Fjoh_2967 (Aldehyde dehydrogenase) in Flavobacterium johnsoniae

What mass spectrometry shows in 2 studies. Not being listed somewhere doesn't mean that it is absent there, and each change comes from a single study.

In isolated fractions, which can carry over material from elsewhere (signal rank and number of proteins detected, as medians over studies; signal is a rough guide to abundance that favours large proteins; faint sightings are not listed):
- cultured cells, soluble fraction: rank 74 of 2400 (1 study)
- cultured cells, membranes: rank 220 of 1800 (1 study)
- cultured cells, culture medium: rank 300 of 1200 (1 study)

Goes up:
- BamA depletion (aTC removed 6 h) vs BamA induced (with aTC) [membranes of Flavobacterium johnsoniae UW101 bamA depletion strain grown in CYE medium]: 2.1x (n=3)